Title: Proteome changes in human HCT-116 colon cancer cells after 24 h of the RBM39 degrader CB039 [1-194 of 776]

CB039, like the sulfonamide drug indisulam, is a molecular glue that makes the splicing factor RBM39 bind the DCAF15 substrate receptor of a cullin-RING ubiquitin ligase, so that RBM39 is ubiquitinated and degraded by the proteasome. Losing RBM39 causes widespread mis-splicing, such as exon skipping. Human HCT-116 colorectal cancer cells were treated with CB039 or DMSO vehicle for 24 hours and whole-cell proteomes were compared.

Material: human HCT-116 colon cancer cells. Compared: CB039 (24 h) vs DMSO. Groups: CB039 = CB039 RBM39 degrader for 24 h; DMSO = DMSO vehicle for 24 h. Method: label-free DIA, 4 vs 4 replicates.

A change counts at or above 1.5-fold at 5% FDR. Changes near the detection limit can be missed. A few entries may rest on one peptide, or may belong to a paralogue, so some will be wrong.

Of 8619 proteins tested, 203 were higher and 573 lower in “CB039” than in “DMSO”.

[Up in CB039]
gene	accession	description	factor	replicates_agreeing
EFNB2	P52799	Ephrin-B2	5.5x	3/3
PIGW	Q7Z7B1	Glucosaminyl-phosphatidylinositol-acyltransferase PIGW	5.3x	4/4
CLK4	Q9HAZ1	Dual specificity protein kinase CLK4	4.9x	4/4
CCDC14	Q49A88	Coiled-coil domain-containing protein 14	4.6x	2/2
ZNF557	Q8N988	Zinc finger protein 557	4.3x	4/4
MTHFD2L	Q9H903	Bifunctional methylenetetrahydrofolate dehydrogenase/cyclohydrolase 2, mitochondrial	3.9x	4/4
ANAPC15	P60006	Anaphase-promoting complex subunit 15	3.8x	3/3
SDHAF4	Q5VUM1	Succinate dehydrogenase assembly factor 4, mitochondrial	3.7x	4/4
CLK1/CLK4	P49759	Dual specificity protein kinase CLK1	3.4x	4/4
PRPF39	Q86UA1	Pre-mRNA-processing factor 39	2.9x	4/4
CMTM3	Q96MX0	CKLF-like MARVEL transmembrane domain-containing protein 3	2.8x	4/4
SCNN1A	P37088	Epithelial sodium channel subunit alpha	2.7x	4/4
LPIN1	Q14693	Phosphatidate phosphatase LPIN1	2.7x	4/4
SMAGP	Q0VAQ4	Small cell adhesion glycoprotein	2.5x	4/4
LAPTM4B	Q86VI4	Lysosomal-associated transmembrane protein 4B	2.5x	4/4
OSER1	Q9NX31	Oxidative stress-responsive serine-rich protein 1	2.4x	4/4
DXO	O77932	Decapping and exoribonuclease protein	2.4x	4/4
RCAN1	P53805	Calcipressin-1	2.4x	2/2
GDF15	Q99988	Growth/differentiation factor 15	2.4x	4/4
ZNF101	Q8IZC7	Zinc finger protein 101	2.3x	4/4
CCDC91	Q7Z6B0	Coiled-coil domain-containing protein 91	2.3x	4/4
FBXO31	Q5XUX0	F-box only protein 31	2.3x	4/4
KLF5	Q13887	Krueppel-like factor 5	2.3x	4/4
TNFRSF12A	Q9NP84	Tumor necrosis factor receptor superfamily member 12A	2.3x	3/3
JTB	O76095	Protein JTB	2.3x	4/4
MAFF	Q9ULX9	Transcription factor MafF	2.3x	4/4
ERG28	Q9UKR5	Ergosterol biosynthetic protein 28 homolog	2.2x	4/4
TMSB4X	P62328	Thymosin beta-4	2.2x	4/4
HMGA2	P52926	High mobility group protein HMGI-C	2.2x	4/4
KITLG	P21583	Kit ligand	2.2x	4/4
POM121B/POM121C/POM121	A6NF01	Putative nuclear envelope pore membrane protein POM 121B	2.2x	4/4
PNISR	Q8TF01	Arginine/serine-rich protein PNISR	2.2x	4/4
DNAJA4	Q8WW22	DnaJ homolog subfamily A member 4	2.2x	4/4
CKAP2	Q8WWK9	Cytoskeleton-associated protein 2	2.1x	4/4
SLC41A3	Q96GZ6	Solute carrier family 41 member 3	2.1x	4/4
KIF18A	Q8NI77	Kinesin-like protein KIF18A	2.1x	4/4
DMAC1	Q96GE9	Distal membrane-arm assembly complex protein 1	2.1x	4/4
CCPG1	Q9ULG6	Cell cycle progression protein 1	2.1x	4/4
NBR1	Q14596	Next to BRCA1 gene 1 protein	2.1x	4/4
HMGCR	P04035	3-hydroxy-3-methylglutaryl-coenzyme A reductase	2.1x	4/4
MARVELD3	Q96A59	MARVEL domain-containing protein 3	2.1x	4/4
S100A2	P29034	Protein S100-A2	2x	4/4
CYBA	P13498	Cytochrome b-245 light chain	2x	4/4
ZNF385B	Q569K4	Zinc finger protein 385B	2x	4/4
ANKRD10	Q9NXR5	Ankyrin repeat domain-containing protein 10	2x	4/4
PRR3	P79522	Proline-rich protein 3	2x	4/4
ITM2B	Q9Y287	Integral membrane protein 2B	2x	4/4
BACE2	Q9Y5Z0	Beta-secretase 2	2x	3/3
B3GALNT1	O75752	UDP-GalNAc:beta-1,3-N-acetylgalactosaminyltransferase 1	2x	4/4
ACTA1	P68133	Actin, alpha skeletal muscle	1.9x	4/4
PRPF38B	Q5VTL8	Pre-mRNA-splicing factor 38B	1.9x	4/4
TNFRSF10D	Q9UBN6	Tumor necrosis factor receptor superfamily member 10D	1.9x	4/4
SVIP	Q8NHG7	Small VCP/p97-interacting protein	1.9x	4/4
CLDN3	O15551	Claudin-3	1.9x	4/4
PRDM15	P57071	PR domain zinc finger protein 15	1.9x	4/4
TM2D2	Q9BX73	TM2 domain-containing protein 2	1.9x	4/4
RAC3/RAC1	P60763	Ras-related C3 botulinum toxin substrate 3	1.9x	4/4
ZNF7	P17097	Zinc finger protein 7	1.9x	4/4
ZRSR2P1/ZRSR2	Q15695	U2 small nuclear ribonucleoprotein auxiliary factor 35 kDa subunit-related protein 1	1.9x	4/4
EPM2AIP1	Q7L775	EPM2A-interacting protein 1	1.9x	4/4
MTERF1	Q99551	Transcription termination factor 1, mitochondrial	1.9x	4/4
ZNF707	Q96C28	Zinc finger protein 707	1.9x	4/4
YIPF5	Q969M3	Protein YIPF5	1.9x	4/4
CEMIP	Q8WUJ3	Cell migration-inducing and hyaluronan-binding protein	1.9x	4/4
PHF19	Q5T6S3	PHD finger protein 19	1.9x	4/4
FKBP7	Q9Y680	Peptidyl-prolyl cis-trans isomerase FKBP7	1.8x	4/4
CLDN4/CLDN3	O14493	Claudin-4	1.8x	4/4
UIMC1	Q96RL1	BRCA1-A complex subunit RAP80	1.8x	4/4
ZNF431/ZNF430	Q8TF32	Zinc finger protein 431	1.8x	4/4
ERO1B/ERO1A	Q86YB8	ERO1-like protein beta	1.8x	4/4
CDCA7	Q9BWT1	Cell division cycle-associated protein 7	1.8x	4/4
CFAP74	Q9C0B2	Cilia- and flagella-associated protein 74	1.8x	3/3
GJC1	P36383	Gap junction gamma-1 protein	1.8x	4/4
AURKA/AURKB	O14965	Aurora kinase A	1.8x	4/4
SCNM1	Q9BWG6	Sodium channel modifier 1	1.8x	4/4
LRIG2	O94898	Leucine-rich repeats and immunoglobulin-like domains protein 2	1.8x	4/4
MAGEF1	Q9HAY2	Melanoma-associated antigen F1	1.8x	4/4
COX6A1	P12074	Cytochrome c oxidase subunit 6A1, mitochondrial	1.8x	4/4
ZNF267	Q14586	Zinc finger protein 267	1.8x	4/4
PLP2	Q04941	Proteolipid protein 2	1.8x	4/4
EYA3	Q99504	Protein phosphatase EYA3	1.8x	4/4
VAMP4	O75379	Vesicle-associated membrane protein 4	1.8x	4/4
PPP2R2D	Q66LE6	Serine/threonine-protein phosphatase 2A 55 kDa regulatory subunit B delta isoform	1.8x	4/4
VCF1	Q969W3	Protein VCF1	1.8x	4/4

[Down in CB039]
gene	protein_id	protein	factor	replicates_agreeing
SLC22A5	O76082	Organic cation/carnitine transporter 2	8.6x	2/2
SDHAF2	Q9NX18	Succinate dehydrogenase assembly factor 2, mitochondrial	8.6x	3/3
ZNF544	Q6NX49	Zinc finger protein 544	8x	2/2
ZHX1-C8orf76/C8orf76	Q96EF9	Zinc fingers and homeoboxes protein 1, isoform 2	5.9x	3/3
RBM39	Q14498	RNA-binding protein 39	5x	4/4
TMEM39B	Q9GZU3	Transmembrane protein 39B	4.7x	4/4
LAMB2	P55268	Laminin subunit beta-2	4.6x	3/3
NES	P48681	Nestin	4.5x	3/3
MIGA1	Q8NAN2	Mitoguardin 1	4.5x	2/2
IFRD1	O00458	Interferon-related developmental regulator 1	4.3x	2/2
PROSER3	Q2NL68	Proline and serine-rich protein 3	4.3x	3/3
NUDT22	Q9BRQ3	Uridine diphosphate glucose pyrophosphatase NUDT22	4.3x	3/3
GLT8D1	Q68CQ7	Glycosyltransferase 8 domain-containing protein 1	4.3x	4/4
RESF1	Q9HCM1	Retroelement silencing factor 1	4.3x	2/2
MYRF	Q9Y2G1	Myelin regulatory factor	4.1x	4/4
RNF145	Q96MT1	RING finger protein 145	4.1x	3/3
PRIMPOL	Q96LW4	DNA-directed primase/polymerase protein	3.9x	2/2
CEP192	Q8TEP8	Centrosomal protein of 192 kDa	3.9x	4/4
CEP95	Q96GE4	Centrosomal protein of 95 kDa	3.7x	4/4
PKN3	Q6P5Z2	Serine/threonine-protein kinase N3	3.7x	4/4
RAD51D	O75771	DNA repair protein RAD51 homolog 4	3.7x	2/2
CBLC	Q9ULV8	E3 ubiquitin-protein ligase CBL-C	3.6x	4/4
TNS2	Q63HR2	Tensin-2	3.6x	4/4
MLXIPL	Q9NP71	Carbohydrate-responsive element-binding protein	3.6x	3/3
DUSP22	Q9NRW4	Dual specificity protein phosphatase 22	3.5x	4/4
ARNT	P27540	Aryl hydrocarbon receptor nuclear translocator	3.4x	4/4
LRRC45	Q96CN5	Leucine-rich repeat-containing protein 45	3.4x	4/4
TOM1L2	Q6ZVM7	TOM1-like protein 2	3.4x	3/3
NEK1	Q96PY6	Serine/threonine-protein kinase Nek1	3.3x	4/4
CCDC88A	Q3V6T2	Girdin	3.3x	4/4
NUDT7	P0C024	Peroxisomal coenzyme A diphosphatase NUDT7	3.3x	3/3
TMEM131L	A2VDJ0	Transmembrane protein 131-like	3.2x	4/4
TEX30	Q5JUR7	Testis-expressed protein 30	3.2x	4/4
PPP1R35	Q8TAP8	Protein phosphatase 1 regulatory subunit 35	3.2x	3/3
DONSON	Q9NYP3	Protein downstream neighbor of Son	3.1x	2/2
FURIN	P09958	Furin	3.1x	4/4
C15orf40	Q8WUR7	UPF0235 protein C15orf40	3.1x	4/4
BTRC	Q9Y297	F-box/WD repeat-containing protein 1A	3.1x	4/4
FANCG	O15287	Fanconi anemia group G protein	3.1x	4/4
KNL1	Q8NG31	Outer kinetochore KNL1 complex subunit KNL1	3.1x	4/4
PLEKHA4	Q9H4M7	Pleckstrin homology domain-containing family A member 4	3.1x	2/2
FBXL15	Q9H469	F-box/LRR-repeat protein 15	3.1x	4/4
CENPI	Q92674	Centromere protein I	2.9x	4/4
FAM89B	Q8N5H3	Leucine repeat adapter protein 25	2.9x	4/4
TTC12	Q9H892	Tetratricopeptide repeat protein 12	2.9x	4/4
ZNF395	Q9H8N7	Zinc finger protein 395	2.9x	3/3
HROB	Q8N3J3	Homologous recombination OB-fold protein	2.9x	4/4
GRAMD1A	Q96CP6	Protein Aster-A	2.9x	4/4
ATG4D	Q86TL0	Cysteine protease ATG4D	2.9x	2/2
CENPU	Q71F23	Centromere protein U	2.9x	4/4
APEX2	Q9UBZ4	DNA-(apurinic or apyrimidinic site) endonuclease 2	2.9x	4/4
ESPL1	Q14674	Separin	2.8x	4/4
CIP2A	Q8TCG1	Protein CIP2A	2.8x	4/4
MARF1	Q9Y4F3	Meiosis regulator and mRNA stability factor 1	2.8x	4/4
KLHDC2	Q9Y2U9	Kelch domain-containing protein 2	2.8x	4/4
GRHL1	Q9NZI5	Grainyhead-like protein 1 homolog	2.8x	2/2
ATG2A	Q2TAZ0	Autophagy-related protein 2 homolog A	2.8x	2/2
KIF20B	Q96Q89	Kinesin-like protein KIF20B	2.8x	4/4
PEX1	O43933	Peroxisomal ATPase PEX1	2.7x	4/4
STAT2	P52630	Signal transducer and activator of transcription 2	2.7x	3/3
FANCA	O15360	Fanconi anemia group A protein	2.7x	4/4
CTC1	Q2NKJ3	CST complex subunit CTC1	2.7x	4/4
UBN1	Q9NPG3	Ubinuclein-1	2.7x	3/3
TMEM62	Q0P6H9	Transmembrane protein 62	2.6x	4/4
ANGEL2	Q5VTE6	Protein angel homolog 2	2.6x	3/3
KRIT1	O00522	Krev interaction trapped protein 1	2.6x	4/4
ATAD2	Q6PL18	ATPase family AAA domain-containing protein 2	2.6x	4/4
TMEM63A	O94886	Mechanosensitive cation channel TMEM63A	2.6x	4/4
HIF1AN	Q9NWT6	Hypoxia-inducible factor 1-alpha inhibitor	2.6x	4/4
RALGAPA2	Q2PPJ7	Ral GTPase-activating protein subunit alpha-2	2.6x	3/3
TRPC4/TRPC5	Q9UBN4	Short transient receptor potential channel 4	2.6x	2/2
PEX7	O00628	Peroxisomal targeting signal 2 receptor	2.6x	4/4
MFN1	Q8IWA4	Mitofusin-1	2.5x	4/4
FBXL16	Q8N461	F-box/LRR-repeat protein 16	2.5x	4/4
N4BP3	O15049	NEDD4-binding protein 3	2.5x	2/2
TEDC2	Q7L2K0	Tubulin epsilon and delta complex protein 2	2.5x	3/3
INPP5E	Q9NRR6	Phosphatidylinositol polyphosphate 5-phosphatase type IV	2.5x	4/4
TMEM67	Q5HYA8	Meckelin	2.5x	4/4
NRBP2	Q9NSY0	Nuclear receptor-binding protein 2	2.5x	4/4
FBXL6	Q8N531	F-box/LRR-repeat protein 6	2.5x	4/4
NOTCH3	Q9UM47	Neurogenic locus notch homolog protein 3	2.5x	4/4
MTM1	Q13496	Myotubularin	2.5x	4/4
TUBD1	Q9UJT1	Tubulin delta chain	2.5x	3/3
FYTTD1	Q96QD9	UAP56-interacting factor	2.4x	4/4
DUSP11	O75319	RNA/RNP complex-1-interacting phosphatase	2.4x	4/4

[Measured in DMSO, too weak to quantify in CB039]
gene	accession	protein_name	replicates_detected
ARHGEF4	Q9NR80	Rho guanine nucleotide exchange factor 4	4/4
TULP3	O75386	Tubby-related protein 3	4/4
FAM110C	Q1W6H9	Protein FAM110C	4/4
ELL3	Q9HB65	RNA polymerase II elongation factor ELL3	4/4
ACBD7	Q8N6N7	Acyl-CoA-binding domain-containing protein 7	4/4
TBC1D31	Q96DN5	TBC1 domain family member 31	4/4
ZNF275	Q9NSD4	Zinc finger protein 275	4/4
IRF7	Q92985	Interferon regulatory factor 7	4/4
ADIPOR2	Q86V24	Adiponectin receptor protein 2	4/4
HERC3	Q15034	Probable E3 ubiquitin-protein ligase HERC3	4/4
ENKD1	Q9H0I2	Enkurin domain-containing protein 1	4/4
MKS1	Q9NXB0	Tectonic-like complex member MKS1	4/4
UNC5B	Q8IZJ1	Netrin receptor UNC5B	4/4
DYNC2LI1	Q8TCX1	Cytoplasmic dynein 2 light intermediate chain 1	4/4
TEP1	Q99973	Telomerase protein component 1	4/4
FA2H	Q7L5A8	Fatty acid 2-hydroxylase	4/4
CBY1	Q9Y3M2	Protein chibby homolog 1	4/4
SPATA2L	Q8IUW3	Spermatogenesis-associated protein 2-like protein	4/4
AGRN	O00468	Agrin	4/4
CPEB2/CPEB3	Q7Z5Q1	Cytoplasmic polyadenylation element-binding protein 2	4/4
NEBL	O76041	Nebulette	4/4
SPPL2B	Q8TCT7	Signal peptide peptidase-like 2B	4/4
ZGRF1	Q86YA3	5'-3' DNA helicase ZGRF1	4/4
AMH	P03971	Muellerian-inhibiting factor	4/4
FBLIM1	Q8WUP2	Filamin-binding LIM protein 1	4/4

RBM39 itself falls about five-fold, and the centrosomal proteins CEP192 and CEP95 are also lower; CEP192 loss is linked to the G2/M arrest and spindle defects that RBM39 degraders cause. The splicing-regulatory kinases CLK1 and CLK4 and the stress-responsive proteins GDF15 and MAFF rise. Because many decreases may come from mis-splicing that removes the exons carrying measured peptides, a lower value does not always mean that all forms of the protein are lost.